## APZ42_018681 – Chromatin assembly factor 1 subunit B, Daphnia magna

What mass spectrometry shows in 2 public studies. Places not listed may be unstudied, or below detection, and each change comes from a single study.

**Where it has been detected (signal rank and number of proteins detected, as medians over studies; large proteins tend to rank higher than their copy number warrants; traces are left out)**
- whole body; #1400 of 4400 (1 study)
- whole organism; #1300 of 2300 (1 study)
- gut; #2800 of 5000 (1 study)